CTHT_0067230, Uncharacterized protein, Chaetomium thermophilum [G0SGQ9]

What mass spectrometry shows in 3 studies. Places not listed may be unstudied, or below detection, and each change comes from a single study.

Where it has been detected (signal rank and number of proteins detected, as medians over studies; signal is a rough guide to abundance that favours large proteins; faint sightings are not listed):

* mycelium — #2300 of 3700 (1 study)
* cultured cells — #3100 of 5000 (1 study)

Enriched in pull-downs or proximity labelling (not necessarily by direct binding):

* SND3-TwinStrep/CCDC47-FLAG pull-down vs wild-type control pull-down, both in the ribosome-pellet fraction, in ribosome-pellet fraction of anti-FLAG pull-downs from Chaetomium thermophilum membranes: quantified only in SND3/CCDC47 pellet (n=4)